rpmG1, Large ribosomal subunit protein bL33A, Staphylococcus aureus

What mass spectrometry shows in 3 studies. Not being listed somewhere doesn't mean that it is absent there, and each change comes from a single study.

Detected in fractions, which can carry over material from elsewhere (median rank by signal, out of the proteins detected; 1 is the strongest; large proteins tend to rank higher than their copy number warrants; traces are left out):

  cultured cells, culture medium; rank 200 of 800 (1 study)

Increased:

  growth in milk vs growth on BHI — Staphylococcus aureus JE2 (MRSA) cultures grown on agar — 2.9× (n=5)
  growth in milk vs growth on bovine serum — Staphylococcus aureus JE2 (MRSA) cultures grown on agar — quantified only in Milk (n=5)

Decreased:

  cefazolin (16 µg/mL) vs untreated — Staphylococcus aureus USA300 JE2 cultures in BHI broth — 1.8× (n=3)
  growth on bovine serum vs growth on BHI — Staphylococcus aureus JE2 (MRSA) cultures grown on agar — quantified only in BHI (n=5)